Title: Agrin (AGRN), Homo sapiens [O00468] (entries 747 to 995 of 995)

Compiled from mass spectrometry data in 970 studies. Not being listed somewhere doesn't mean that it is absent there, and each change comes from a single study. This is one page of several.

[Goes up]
* HNF4A DNA-binding domain deletion vs wild type, at day 16 — immature hepatocytes (day 16 of differentiation) derived from human embryonic stem cells — 1.6× (n=4)
* simvastatin (25 µM, 48 h) vs vehicle control — human HepG2 cells — 2.5× (n=3, technical repeats)
* HCMV infection (48 h) vs mock, in wild-type cells — human HFF-1 foreskin fibroblasts — 1.7× (n=4)
* HCMV infection (72 h) vs mock, in wild-type cells — human HFF-1 foreskin fibroblasts — 1.9× (n=4)
* HCMV infection (48 h) vs mock, in ZAP knockout cells — human HFF-1 foreskin fibroblasts — 1.5× (n=4)
* RSL3 vs vehicle (DMSO) — human HT-1080 fibrosarcoma cells — 1.4× (n=3)
* PHD2 and GSTP1 double knockout vs control — human HT29 colorectal cancer cells — 1.9× (n=3)
* ionizing radiation-induced senescence vs proliferating cells — human hTERT RPE-1 retinal pigment epithelial cells — 3.7× (n=4)
* 10 mM FAC vs untreated — human Huh7 hepatoma cells — 1.7× (n=4)
* 10 mM FAC with copper vs untreated — human Huh7 hepatoma cells — 1.6× (n=4)
* replicative senescent vs proliferative — NP-40-insoluble fraction of human IMR90 lung fibroblasts — 2.2× (n=4)
* replicative senescent vs proliferative, both ATP-supplemented — NP-40-insoluble fraction of human IMR90 lung fibroblasts — 1.7× (n=4)
* replicative senescent vs proliferative — total lysate of human IMR90 lung fibroblasts — 1.5× (n=4)
* replicative senescent vs proliferative cells — human IMR90 lung fibroblasts — 1.7× (n=4)
* replicative senescence vs proliferative cells — human IMR90 lung fibroblasts — 1.5× (n=4)
* replicative senescence vs proliferative — human IMR90 lung fibroblasts — 1.6× (n=4)
* Ngn2-induced neurons (18 days) vs hiPSCs — human hiPSC-derived Ngn2-induced neurons vs human hiPSCs — 3.2× (n=2)
* differentiation time point 10 vs time point 1 — human iPSC-derived NGN2-induced glutamatergic neurons — 3.6× (n=2)
* day 4 vs day 0 of neuronal differentiation — H9 human embryonic stem cells differentiating into induced neurons by NGN2 induction — 1.6× (n=2)
* day 6 vs day 0 of neuronal differentiation — H9 human embryonic stem cells differentiating into induced neurons by NGN2 induction — 1.4× (n=2)
* FAM134A/B/C triple knockout vs wild type — day-12 induced neurons derived from human H9 embryonic stem cells — 1.4× (n=3)
* FAM134A/B/C and TEX264 quadruple knockout vs wild type — day-12 induced neurons derived from human H9 embryonic stem cells — 1.3× (n=3); this study has 2 more such comparisons
* 9 days of differentiation vs undifferentiated iPSCs — human iPSC-derived NGN2-induced glial-free excitatory neurons (igNeurons) differentiated from iPSCs — 5.2× (n=3)
* day 40 neurons vs undifferentiated iPSCs — human iPSC-derived NGN2-induced glial-free excitatory neurons (igNeurons) differentiated from iPSCs — 11× (n=3)
* day 14 of neuronal induction vs undifferentiated iPSCs — human iPSC-derived cells carrying doxycycline-inducible NGN2, cultured feeder-free — 3.1× (n=3)
* iPSC 201B7 vs parental dermal fibroblasts — human induced pluripotent stem cells 201B7 vs human dermal fibroblasts HDF1388 in culture — 4.7× (n=3)
* day 17 of differentiation vs day 0 — human induced pluripotent stem cells differentiated into keratinocytes in culture — 2.3× (n=5)
* day 7 of neuronal differentiation vs undifferentiated iPSCs — human KOLF2.1J iPSCs differentiated into neurons in culture — 3.1× (n=5)
* day 10 of neuronal differentiation vs undifferentiated iPSCs — human KOLF2.1J iPSCs differentiated into neurons in culture — 2.5× (n=5)
* day 14 of neuronal differentiation vs undifferentiated iPSCs — human KOLF2.1J iPSCs differentiated into neurons in culture — 2.8× (n=5)
* day 21 of neuronal differentiation vs undifferentiated iPSCs — human KOLF2.1J iPSCs differentiated into neurons in culture — 3.3× (n=5)
* day 28 of neuronal differentiation vs undifferentiated iPSCs — human KOLF2.1J iPSCs differentiated into neurons in culture — 3.4× (n=5)
* day 5 vs day 0 of doxycycline-induced NGN3 differentiation — human NGN3-inducible iPSC-derived neurons (NGN3m line) differentiated in culture — 12× (n=3)
* day 5 vs day 3 of doxycycline-induced NGN3 differentiation — human NGN3-inducible iPSC-derived neurons (NGN3m line) differentiated in culture — 13× (n=3)
* day 4 of differentiation vs day 0 iPSCs — human Ff-I01 iPSCs differentiated into hepatocyte-like cells in 2D culture — 1.7× (n=2)
* day 7 of differentiation vs day 0 iPSCs — human Ff-I01 iPSCs differentiated into hepatocyte-like cells in 2D culture — 2.1× (n=3)
* day 9 of differentiation vs day 0 iPSCs — human Ff-I01 iPSCs differentiated into hepatocyte-like cells in 2D culture — 4.3× (n=3)
* day 11 of differentiation vs day 0 iPSCs — human Ff-I01 iPSCs differentiated into hepatocyte-like cells in 2D culture — 8.4× (n=3); this study has 3 more such comparisons
* pitavastatin (24 h) vs DMSO, in BRAF-inhibitor resistant cells — human K029A melanoma cells — 1.9× (n=3)
* chronic BRAF-inhibitor resistant vs parental, both DMSO-treated — human K029A melanoma cells — 1.7× (n=3)
* pitavastatin (24 h) vs DMSO, in LacZ-expressing cells — chronically BRAF-inhibitor adapted human K029A melanoma cells — 1.4× (n=3)
* ATP6V1E1 knockdown vs non-targeting control — lysosomes isolated by Lyso-IP from human K562 CRISPRi cells (total lysosomal extract) — 5× (n=3)
* imatinib-resistant ImR vs parental K562, both drug-free — human K562 chronic myeloid leukemia cells and their imatinib-resistant derivative ImR — 1.7× (n=4)
* imatinib vs untreated in K562 — human K562 chronic myeloid leukemia cells and their imatinib-resistant derivative ImR — 1.4× (n=4)
* polyomavirus BK nephropathy vs stable graft function control — formalin-fixed paraffin-embedded kidney transplant biopsies from patients — quantified only in BK nephropathy (n=5, technical repeats)
* differentiation day 2 (48 h) vs proliferating myoblasts (day -1) — immortalized human KM155C25 skeletal muscle satellite cells — 1.7× (n=3)
* differentiation day 3 (72 h) vs proliferating myoblasts (day -1) — immortalized human KM155C25 skeletal muscle satellite cells — 2.6× (n=3)
* differentiation day 4 (96 h) vs proliferating myoblasts (day -1) — immortalized human KM155C25 skeletal muscle satellite cells — 3.7× (n=3)
* hepatocellular carcinoma tumor vs adjacent non-tumor tissue — liver tissue from patients with hepatocellular carcinoma — 3.3× (n=124)
* lymphocyte-rich hepatocellular carcinoma vs adjacent normal tissue — formalin-fixed paraffin-embedded liver tissue from patients with hepatocellular carcinoma — 1.6× (n=13)
* severe alcohol-related hepatitis vs healthy liver — RIPA-soluble protein fraction of human liver tissue — 9.2× (n=11)
* alcohol-related cirrhosis vs healthy liver — RIPA-soluble protein fraction of human liver tissue — 5.5× (n=11)
* severe alcohol-related hepatitis vs healthy liver — RIPA-insoluble protein fraction of human liver tissue — 5.9× (n=11)
* 10 nM R1881 vs ethanol vehicle — human LNCaP cells grown in charcoal-stripped serum medium — 1.8× (n=3)
* day 15 of differentiation vs day 0, wild type — human LUHMES cells differentiated towards neurons in culture — quantified only in WT day 15 (n=3)
* TGF-β1 (10 days) vs untreated — human MCF10A cells — 2.9× (n=2)
* co-culture with neural progenitor cells vs spheroids alone — human MCF-7 breast cancer cells FACS-sorted from 3D spheroids — 1.3× (n=4)
* fulvestrant (15 days) vs untreated — human MCF7 breast cancer cells — 23× (n=3)
* palbociclib (7 days) vs DMSO, in serum-containing medium — human MDA-MB-231 breast cancer cells — 2.2× (n=2)
* palbociclib (7 days) vs DMSO, serum-free medium for the last 24 h — human MDA-MB-231 breast cancer cells — 1.4× (n=3)
* MDA-MB-231 triple-negative breast cancer cells vs non-tumorigenic MCF-10A cells — human MDA-MB-231 breast cancer cells vs human MCF-10A breast epithelial cells — 1.5× (n=9)
* IGF1 supplementation vs none, day 5 of differentiation — primary human myotubes differentiated in culture from skeletal muscle myoblasts in serum-free medium — 2.2× (n=4)
* IGF1 supplementation vs none, day 7 of differentiation — primary human myotubes differentiated in culture from skeletal muscle myoblasts in serum-free medium — 2.3× (n=4)
* IGF1 supplementation vs none, day 9 of differentiation — primary human myotubes differentiated in culture from skeletal muscle myoblasts in serum-free medium — 4.2× (n=4)
* day 10 vs day 1 of differentiation, without IGF1 — primary human myotubes differentiated in culture from skeletal muscle myoblasts in serum-free medium — 3.2× (n=4)
* day 10 vs day 1 of differentiation, with IGF1 — primary human myotubes differentiated in culture from skeletal muscle myoblasts in serum-free medium — 5.5× (n=4)
* ALKAL2 with lorlatinib vs ALKAL2 alone, 24 h — human NB1 neuroblastoma cells — 1.3× (n=2)
* HPV8-E7 wild type vs empty vector — culture supernatant of human N/TERT keratinocytes grown on fibronectin — 1.5× (n=6)
* IL-1β priming vs unprimed — conditioned medium of placenta-derived mesenchymal stromal cells from human donors — 2.1× (n=3)
* fragile X syndrome vs control — neurons differentiated from human pluripotent stem cells — 1.7× (n=4)
* day 3 vs day 0 of neuronal induction, 2D culture — human ReNcell neural stem cells differentiated into neurons — 1.9× (n=2)
* day 3 vs day 0 of neuronal induction, 3D culture — human ReNcell neural stem cells differentiated into neurons — 3.1× (n=2)
* day 8 vs day 0 of neuronal induction, 3D culture — human ReNcell neural stem cells differentiated into neurons — 4.9× (n=2)
* day 18 vs day 0 of neuronal induction, 3D culture — human ReNcell neural stem cells differentiated into neurons — 6.9× (n=2)
* miR-143 mimic vs scrambled control miRNA — primary human retinal endothelial cells — 1.6× (n=4)
* differentiated vs undifferentiated, wild type — human SH-SY5Y neuroblastoma cells — 1.9× (n=3)
* FT671 vs DMSO, undifferentiated — human SH-SY5Y neuroblastoma cells — 2.1× (n=3)
* 3D culture vs 2D culture — human SK-HEP-1 hepatocellular carcinoma cells — 2.8× (n=4)
* 4 days vs 0 min of differentiation — human pluripotent stem cells differentiating into cerebral organoids — 1.6× (n=4)
* 8 days vs 0 min of differentiation — human pluripotent stem cells differentiating into cerebral organoids — 1.9× (n=4)
* hypoxia vs normoxia, both at pH 6.4 — human SW1222 colorectal cancer cells — 2× (n=3)
* Nutlin-3a (24 h) vs DMSO, in RFX7 knock-out cells — human U2OS osteosarcoma cells — 1.5× (n=10)
* Bardoxolone vs DMSO — human U2OS cells — 1.6× (n=4)
* CKD stage 5 vs CKD stage 1 — urine of adult people — 2.7× (n=9)

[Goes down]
* PeS-9 (4 µM, 48 h) vs DMSO vehicle — human 22Rv1 prostate cancer cells — 2.3× (n=3)
* 22Rv1 prostate cancer cells vs benign RWPE-1 cells, both in MEM — human 22Rv1 prostate cancer cells vs human RWPE-1 benign prostate epithelial cells — 2.7× (n=3)
* CR-1-31-B (10 nM, 36 h) vs DMSO — human A375 melanoma cells — quantified only in A375 DMSO (n=4)
* BRAF-inhibitor-resistant A375R vs parental A375, both DMSO-treated — BRAF-inhibitor-resistant human A375R melanoma cells selected with PLX4032 vs human A375 melanoma cells — 1.6× (n=4)
* PR8 wild-type influenza A virus infection vs mock — human A549 cells — 2.2× (n=6)
* PR8 virus with NS1 F103/M106 infection vs mock — human A549 cells — 2.3× (n=6)
* A. baumannii outer membrane vesicles (100 μg/ml, 3 h) vs PBS — human A549 lung epithelial cells — 1.7× (n=5)
* influenza A virus infection (18 h) vs mock — human A549 cells — 1.8× (n=3)
* tubercidin vs DMSO, SARS-CoV infected — human A549-ACE2 cells — 1.5× (n=4)
* tubercidin vs DMSO, SARS-CoV-2 infected — human A549-ACE2 cells — 1.5× (n=4)
* SARS-CoV-2 infection (24 h) vs uninfected — human A549-ACE2 cells — 1.4× (n=2)
* HSL siRNA knockdown vs control GFP siRNA — conditioned medium of human adipocytes differentiated in culture from adipose-derived stem cells — 2× (n=8)
* adrenocortical tumour vs normal adrenal tissue — adrenal gland tissue from children — 2× (n=32)
* CHIR99021 vs untreated — concentrated conditioned medium of human bone marrow-derived multipotent stromal cells cultured in serum-free medium — 1.9× (n=4)
* CHIR99021 plus IFN-gamma vs untreated — concentrated conditioned medium of human bone marrow-derived multipotent stromal cells cultured in serum-free medium — 1.9× (n=4)
* CHIR99021 plus IFN-gamma vs IFN-gamma alone — concentrated conditioned medium of human bone marrow-derived multipotent stromal cells cultured in serum-free medium — 2.3× (n=4)
* 50 µM morphine (24 h) vs untreated — extracellular vesicles released by primary human brain microvascular endothelial cells grown in culture — 1.5× (n=3)
* prototypic OROV BeAn infection vs mock — brain organoids derived from human induced pluripotent stem cells — 2.2× (n=3)
* novel reassortant OROV infection vs mock — brain organoids derived from human induced pluripotent stem cells — 2.4× (n=3)
* ulipristal acetate (12 weeks) vs before treatment — laser-capture microdissected lobular epithelium and peri-lobular stroma from breast tissue of premenopausal women — 2.1× (n=4)
* BT-549 triple-negative breast cancer cells vs non-tumorigenic MCF-10A cells — human BT-549 breast cancer cells vs human MCF-10A breast epithelial cells — 2.1× (n=9)
* SARS-CoV-2 infection (24 h) vs mock — human Calu-3 cells — 1.6× (n=3)
* 0.1% blood spike-in vs no blood — cerebrospinal fluid from human donors — 2× (n=4)
* wild-type anastellin (30 µM, 24 h) vs untreated — conditioned basal media from primary human coronary artery smooth muscle cells — 2.8× (n=3)
* L37AY40A mutant anastellin (30 µM, 24 h) vs untreated — conditioned basal media from primary human coronary artery smooth muscle cells — 1.5× (n=3)
* cortical organoids (IDMA medium) vs undifferentiated iPSCs — 10-week cortical organoids differentiated from human induced pluripotent stem cells vs human induced pluripotent stem cells (UCLiOO017-A-1 line) — 1.6× (n=3)
* Torin plus CK2 inhibitor vs Torin alone — cultured human cells (FamB set) — 1.3× (n=4)
* STM METTL3 inhibitor vs DMSO — secreted proteins in conditioned medium of cultured human cells — 2× (n=4)
* leader vs follower subpopulation — conditioned medium of human H1299 leader subpopulation cells vs conditioned medium of human H1299 follower subpopulation cells — 3× (n=4)
* 120 days of differentiation vs undifferentiated stem cells — human neocortex-derived neuroepithelial stem cell cultures — 3.3× (n=2)
* embryoid bodies vs iPSCs — embryoid bodies differentiated from human hi12 iPSCs vs human hi12 induced pluripotent stem cells — 1.9× (n=3)
* embryoid body differentiation vs undifferentiated stem cells — embryoid bodies differentiated from human HS980 embryonic stem cells vs human HS980 embryonic stem cells — 1.5× (n=3)
* CB039 (24 h) vs DMSO — human HCT-116 colon cancer cells — quantified only in DMSO (n=4)
* CB093 (24 h) vs DMSO — human HCT-116 colon cancer cells — 3× (n=4)
* BI03058451 (1 µM, 24 h) vs DMSO — human HEK293 cells — 2.1× (n=3)
* cycloheximide (100 µg/ml, 24 h) vs DMSO — human HEK293 cells — 2× (n=3)
* CC-885 (1 µM, 24 h) vs DMSO — human HEK293 cells — 1.9× (n=3)
* hypoxia (1% O2, 1 week) vs normoxia (21% O2) — human HEK293 wild-type cells — 3.3× (n=3)
* doxycycline-induced SPG7 E409Q vs uninduced (DMSO) — human HEK cells with inducible His-tagged SPG7 — 2.7× (n=5)
* MLN4924 (2 µM, 24 h) vs DMSO — human HEK293T cells — 2.6× (n=3)
* chronic heat stress 39 °C for 1 day vs 37 °C, wild type — human HEK293T cells — 1.6× (n=3)
* chronic heat stress 39 °C for 1 day vs 37 °C, Hsp90α knockout — human HEK293T cells — 2.3× (n=3)
* chronic heat stress 39 °C for 1 day vs 37 °C, Hsp90β knockout — human HEK293T cells — 1.6× (n=3)
* FOXRED1 knockout vs wild type — human HEK293T cells — 2.2× (n=3)
* MG132 vs DMSO in complete medium — human HEK293T cells — 2.2× (n=4)
* MLN4924 vs DMSO in complete medium — human HEK293T cells — 3.4× (n=4)
* MG132 vs DMSO in cysteine-free medium — human HEK293T cells — 1.8× (n=4)
* MLN4924 vs DMSO in cysteine-free medium — human HEK293T cells — 2.4× (n=4)
* 5 µM tebufenpyrad (24 h) vs DMSO solvent control — culture medium of differentiated human HepaRG cells — 3.6× (n=3)
* 10 µM tebufenpyrad (24 h) vs DMSO solvent control — culture medium of differentiated human HepaRG cells — 12× (n=3)
* 10 µM tebufenpyrad vs DMSO solvent control, 8 h — culture medium of differentiated human HepaRG cells — 1.7× (n=3)
* 10 µM tebufenpyrad vs DMSO solvent control, 24 h — culture medium of differentiated human HepaRG cells — 6.3× (n=3)
* serum-free substitute vs fetal bovine serum at seeding, 3 weeks culture — 3D spheroids of primary human hepatocytes — 1.6× (n=4)
* acetaminophen plus interleukin-6 vs interleukin-6 alone — human HepG2 hepatoma cells — 1.7× (n=3)
* diclofenac plus interleukin-6 vs interleukin-6 alone — human HepG2 hepatoma cells — 1.6× (n=3)
* JMJD5 (KDM8) knockout vs wild type — human HepG2 cells — 1.5× (n=3)
* vaccinia virus 12 h vs 18 h mock — human HFFF-TERT fibroblasts — 1.6× (n=3)
* vaccinia virus 18 h vs 18 h mock — human HFFF-TERT fibroblasts — 1.6× (n=3)
* narciclasine (24 h) vs DMSO — human HMC3 microglial cells — 3× (n=3)
* Torin2 (24 h) vs DMSO — human HMC3 microglial cells — 3.2× (n=3)
* 5 uM alpha-amanitin (24 h) vs DMSO control — secretome (conditioned medium) of human Huh-7 cells — 1.9× (n=2)
* Zika virus infection vs mock, in empty-vector control cells — human Huh7.5 hepatoma cells transduced with lentivirus — quantified only in control mock (n=4)
* dengue virus 2 infection vs mock, in empty-vector control cells — human Huh7.5 hepatoma cells transduced with lentivirus — quantified only in control mock (n=5)
* 8 uM Bortezomib (4 h) vs untreated, proliferative cells — human IMR90 lung fibroblasts — 1.6× (n=4)
* 8 uM Bortezomib (4 h) vs untreated, senescent cells — human IMR90 lung fibroblasts — 1.9× (n=4)
* TNFα and IL-1β stimulation (14 days) vs unstimulated — small extracellular vesicles from the supernatant of human iPSC-derived astrocytes — 2× (n=5)
* pitavastatin plus GGPP vs pitavastatin alone, in BRAF-inhibitor resistant cells — human K029A melanoma cells — 1.8× (n=3)
* chromophobe renal cell carcinoma tumour vs adjacent healthy kidney tissue — adjacent non-tumour kidney tissue from patients with chromophobe renal cell carcinoma — 2.8× (n=10)
* day 34 vs day 22 of differentiation — kidney organoids differentiated from human induced pluripotent stem cells — 2.2× (n=3)
* hepatocellular carcinoma vs intrahepatic cholangiocarcinoma on normal liver — fresh-frozen tumour tissue from patients with liver or bile duct cancers — 5.7× (n=6)
* LNCaP prostate cancer cells vs benign RWPE-1 cells, both in MEM — human LNCaP prostate cancer cells vs human RWPE-1 benign prostate epithelial cells — 4.1× (n=3)
* idiopathic pulmonary fibrosis vs control — lung tissue biopsies from adult patients — 1.8× (n=11)
* lung tumor vs normal tumor-adjacent tissue — lung tissue of non-small cell lung cancer patients — 2.8× (n=25)
* idiopathic pulmonary fibrosis vs non-ILD control — insoluble ECM fraction of human lung tissue — 6.3× (n=5)
* fibrotic uninvolved airways vs non-fibrotic control airways — airway cells laser-microdissected from human lung tissue sections — quantified only in Non-fibrotic (n=6)
* large cell neuroendocrine carcinoma vs adenocarcinoma — early-stage non-small cell lung cancer tumours — 1.3× (n=10)
* transformed M1B26 cells vs MCF10A cells — FACS-sorted green-labelled human M1B26 cells (transformed MCF10A derivative) vs FACS-sorted red-labelled human MCF10A breast epithelial cells — 1.5× (n=5)
* tamoxifen-resistant (TAMR) vs parental, both serum-starved and unstimulated — human MCF7 breast cancer cells — 2.1× (n=3)
* IFNγ (250 U/ml, 48 h) vs untreated — human MD55A3 melanoma cells — 3.3× (n=2)
* palbociclib (7 days) vs DMSO — serum-free culture medium of human MDA-MB-231 breast cancer cells — 1.9× (n=3)
* Melbourne Medium vs conventional DMEM, both in 2D culture — human MDA-MB-231 breast cancer cells — 5× (n=4)
* actinomycin D (18 h) vs untreated — human MDA-MB-231 breast cancer cells — 1.6× (n=5)
* CX-5461 (18 h) vs untreated — human MDA-MB-231 breast cancer cells — 1.9× (n=5)
* BMH-21 (18 h) vs untreated — human MDA-MB-231 breast cancer cells — 4.3× (n=5)
* WEHI-092 (10 µM, 24 h) vs DMSO — human MiaPaCa-2 pancreatic cancer cells — 1.7× (n=5)
* 100 nM crenolanib vs DMSO control — extracellular vesicles secreted by human MOLM-14 acute myeloid leukemia cells — 3.5× (n=3)
* 10 nM crenolanib plus 50 nM HPI-1 vs DMSO control — extracellular vesicles secreted by human MOLM-14 acute myeloid leukemia cells — 3.1× (n=3)
* ALKAL2 (24 h) vs untreated — human NB1 neuroblastoma cells — 1.4× (n=2)
* BCL2 inhibitor (72 h) vs DMSO — human high-grade serous ovarian cancer cells — 1.8× (n=3)
* SHP099 vs DMSO — conditioned medium of human pancreatic stellate cells — 1.6× (n=3)
* 5 uM brequinar (7 days) vs DMSO — human PaTu-8902 pancreatic cancer cells — 1.3× (n=3)
* compound T (48 h) vs DMSO — human PC3 cells — 1.8× (n=3)
* diclofenac (6 h) vs untreated — primary human hepatocytes in culture — quantified only in untreated (n=3)
* 12 h after enzymatic dissociation vs undissociated monolayer — human induced pluripotent stem cell-derived retinal pigment epithelium monolayers — 2.4× (n=3)
* 48 h after enzymatic dissociation vs undissociated monolayer — human induced pluripotent stem cell-derived retinal pigment epithelium monolayers — 1.6× (n=3)
* 10 µM TBBPS vs DMSO (4 days) — in vitro differentiated human SGBS adipocytes — 1.7× (n=4)
* 10 µM TCBPS vs DMSO (4 days) — in vitro differentiated human SGBS adipocytes — 1.7× (n=4)
* rosiglitazone vs DMSO (8 days) — in vitro differentiated human SGBS adipocytes — 1.6× (n=3)
* 10 µM TBBPA vs DMSO (8 days) — in vitro differentiated human SGBS adipocytes — 1.6× (n=4)
* 10-fold excess cysteine vs complete medium (24 h) — human SKBR3 cells — 1.8× (n=3)
* 7 days after wounding vs 1 day after wounding — full-thickness skin biopsies from leg wounds of healthy older adults — 1.4× (n=14)
* SW620 vs SW480 cells — human SW620 colorectal adenocarcinoma cells vs human SW480 colorectal adenocarcinoma cells — 1.6× (n=3)
* MVA infection (4 h) vs mock-infected (4 h) — PMA-differentiated human THP-1 macrophages — 1.6× (n=2)
* MVA infection (12 h) vs mock-infected (12 h) — PMA-differentiated human THP-1 macrophages — 1.9× (n=2)
* MVA infection with cytosine arabinoside (12 h) vs mock-infected (12 h) — PMA-differentiated human THP-1 macrophages — 1.9× (n=2)
* type B3 thymoma vs type A thymoma — human thymus tissue — 4.8× (n=5)
* 10 µM ALGERNON (72 h) vs untreated — human U251 glioblastoma cells — 1.6× (n=3)
* temozolomide for 3 days vs untreated — human U251 glioblastoma cells under continuous temozolomide treatment — 1.6× (n=5)
* temozolomide for 6 days vs untreated — human U251 glioblastoma cells under continuous temozolomide treatment — 4.1× (n=5)
* temozolomide for 10 days vs untreated — human U251 glioblastoma cells under continuous temozolomide treatment — 1.6× (n=5)
* 32 °C vs 37 °C in CPSF6 knockdown cells — human U-2 OS osteosarcoma cells — 1.5× (n=4)
* EL133 vs Bardoxolone — human U2OS cells — 1.6× (n=4)
* reconditioning with whole blood vs decellularized — tissue-engineered human veins — 1.4× (n=15)
* 100 mM ethanol for 48 h vs untreated — human VL-17A cells (HepG2 derivative overexpressing alcohol dehydrogenase and CYP2E1) — 2.5× (n=5)

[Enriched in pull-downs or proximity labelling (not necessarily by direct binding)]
* HA-EDEM2 pull-down vs empty vector pull-down — anti-HA pull-downs from human A375 melanoma cells — 5.1× (n=3)
* AHA-labeled newly synthesized protein enrichment vs methionine-only negative control, both untreated — newly synthesized proteins enriched by click chemistry from culture medium of human A375 melanoma cells — quantified only in AHA control (n=4)
* p62 pull-down vs IgG control, untreated cells — anti-p62 immunoprecipitates from human A549 cells vs IgG control immunoprecipitates from human A549 cells — 20× (n=4)
* StcE E447D pull-down vs unenriched lysate — StcE E447D mucin pull-downs from human Capan-2 pancreatic cancer cell lysate vs human Capan-2 pancreatic cancer cell lysate — 420× (n=3)
* biotinylated glycoproteins vs non-biotinylated background, parental cells — culture medium of human 293T cells — quantified only in PAR secretome (n=4)
* anti-AAK1 IP from wild-type vs AAK1 knockout cells — anti-AAK1 immunoprecipitates from human hTERT RPE1 cells — 4× (n=4)
* His-VHHp62 pull-down vs beads without VHHp62 — anti-His magnetic bead pull-downs from lysates of human Huh7 cells — 3.7× (n=3)
* StcE E447D pull-down vs unenriched lysate — StcE E447D mucin pull-downs from human K562 leukemia cell lysate vs human K562 leukemia cell lysate — 3700× (n=3)
* GFP-LC3B pull-down vs GFP-3xFLAG alone — anti-GFP pull-downs from human MCF-7 cells expressing doxycycline-induced GFP-tagged proteins — quantified only in LC3B (n=4)
* Ac4GalNAz-labelled pull-down vs vehicle (DMSO) pull-down — streptavidin pull-downs of newly synthesized extracellular matrix proteins from human NCI-H358 lung carcinoma cells grown in decellularized rat lung scaffolds — 29× (n=3)
* Ac4GalNAz-labelled pull-down vs vehicle (DMSO) pull-down — streptavidin pull-downs of newly synthesized extracellular matrix proteins from human NCI-H358 lung carcinoma cell tumoroids — 24× (n=4)
* StcE E447D pull-down vs unenriched lysate — StcE E447D mucin pull-downs from human OVCAR-3 ovarian cancer cell lysate vs human OVCAR-3 ovarian cancer cell lysate — 120× (n=3)
* endocytosed biotinylated capture vs control capture, hypoxia — streptavidin pull-downs from patient-derived glioblastoma culture U3047MG — 6.3× (n=3)
* LAMTOR1-GFP pull-down vs GFP alone, in USP32 wild-type cells — GFP-Trap pull-downs from transfected human RPE-1 cells — 4.4× (n=3)
* StcE E447D pull-down vs unenriched lysate — StcE E447D mucin pull-downs from human SK-BR-3 breast cancer cell lysate vs human SK-BR-3 breast cancer cell lysate — 19000× (n=3)
* GFP-TPX2 pull-down vs GFP alone — anti-GFP pull-downs from human U2OS cells — quantified only in GFP-TPX2 (n=3)

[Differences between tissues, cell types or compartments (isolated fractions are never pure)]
* late vs early endosomes, infected without amphotericin B — Homo sapiens A549 cells — 2.1× lower (n=3)
* EV-rich SEC fraction vs bulk protein SEC fraction — Homo sapiens ascites — 8.6× higher (n=12)
* P1 subpopulation vs unfractionated bulk sEVs — Homo sapiens cardiac progenitor cells extracellular vesicles — 67× lower (n=4)
* P2 subpopulation vs unfractionated bulk sEVs — Homo sapiens cardiac progenitor cells extracellular vesicles — 3.3× higher (n=4)
* P1 vs P2 subpopulation — small extracellular vesicles from human cardiac progenitor cell cultures, SEC-separated — 210× lower (n=4)
* P3 vs P2 subpopulation — small extracellular vesicles from human cardiac progenitor cell cultures, SEC-separated — 3.9× lower (n=4)
* isolated cerebral vessels vs bulk cortical tissue — cortical brain tissue of healthy adult humans — 13× higher (n=4)
* extracellular vesicles vs input CSF — Homo sapiens cerebrospinal fluid — 2.8× higher (n=2, technical repeats)
* exomeres vs extracellular vesicle pellet, 3D culture — conditioned medium of human DiFi colorectal cancer cells — 2.5× higher (n=3)
* supermeres vs extracellular vesicle pellet, 3D culture — conditioned medium of human DiFi colorectal cancer cells — 2.3× higher (n=3)
* heavy EVs vs small EVs — conditioned medium of human DiFi colorectal cancer cells grown in a 3D hollow-fiber bioreactor — 24× higher (n=4)
* non-vesicular fraction vs small EVs — conditioned medium of human DiFi colorectal cancer cells grown in a 3D hollow-fiber bioreactor — 24× higher (n=4)
* FOXJ1-positive vs FOXJ1-negative epithelium — laser-microdissected epithelial cells from human fallopian tube lesions and high-grade serous carcinoma — 1.9× lower (n=25)
* fibroblastic foci vs IPF alveoli — laser-capture microdissected formalin-fixed lung tissue from humans — 2.1× lower (n=12)
* fibroblasts vs iPSCs — Homo sapiens — 2.4× lower (n=3)
* foreskin fibroblasts vs H9 embryonic stem cells — Homo sapiens — 1.5× lower (n=3)
* foreskin fibroblasts vs HS980 embryonic stem cells — Homo sapiens — 2× lower (n=3)
* immortalized HCMEC/D3 cells vs primary HBMVEC — Homo sapiens — 1.6× lower (n=3)
* HepG2 cells vs PH5CH hepatocytes — Homo sapiens — 3.5× higher (n=3)
* HT-29 cells vs iPSCs — Homo sapiens — 2× higher (n=3)
* neurites vs somata, wild-type ZNF804A — Homo sapiens iPSC-derived cortical neurons — 1.8× higher (n=5)
* KURAMOCHI vs OVSAHO cells — Homo sapiens — 2.5× higher (n=6)
* KURAMOCHI vs NIHOVCAR3 cells — Homo sapiens — 1.6× higher (n=6)
* KURAMOCHI vs CAOV3 cells — Homo sapiens — 7.7× higher (n=6)
* MoVes vs small EVs — extracellular vesicles from human MDA-MB-231 breast cancer cells — 22× lower (n=3)
* MDA-MB-453 exosomes vs MCF7 exosomes — Homo sapiens extracellular vesicles — 4.3× higher (n=4)
* extracellular vesicle fraction vs soluble factor fraction — serum-free conditioned medium of human MRC5 lung fibroblasts — 21× higher (n=5)
* nucleus vs whole cell input — human neural stem cells — 3.1× higher (n=4)
* nucleus vs cytosol — human neural stem cells — 3.8× higher (n=4)
* large EVs vs small EVs, both from non-demented controls — Homo sapiens prefrontal cortex — quantified only in control small EVs (n=3, technical repeats)
* RKO cells vs iPSCs — Homo sapiens — 6.3× lower (n=3)
* subacromial bursa vs supraspinatus tendon — Homo sapiens — 2.1× higher (n=7)
* small membrane-bound remnants vs cell lysate — human SW480 colorectal cancer cells — quantified only in SW480 sMB-R (n=3)
* extracellular vesicles vs whole cell lysate — Homo sapiens trophectoderm stem cells — 7× higher (n=6)

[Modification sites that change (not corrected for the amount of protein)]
* S676 phosphorylation (O00468): vvDD-IL2 vaccinia virus infection vs mock — human PANC-1 pancreatic carcinoma cells — 3.1× higher (n=4)